**yacG, DNA gyrase inhibitor YacG, Pseudomonas aeruginosa**

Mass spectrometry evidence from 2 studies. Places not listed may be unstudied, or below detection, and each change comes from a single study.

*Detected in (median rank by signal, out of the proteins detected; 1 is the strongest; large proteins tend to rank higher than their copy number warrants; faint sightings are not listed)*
- cultured cells — #1800 of 2800 (1 study)

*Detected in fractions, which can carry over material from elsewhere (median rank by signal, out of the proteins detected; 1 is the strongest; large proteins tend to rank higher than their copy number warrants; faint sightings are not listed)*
- cultured cells, soluble fraction — #470 of 2200 (1 study)

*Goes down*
- carbenicillin (4 h) vs untreated 4 h control [Pseudomonas aeruginosa clinical isolate LESB58 grown in cation-adjusted Mueller-Hinton broth]: 2x (n=4)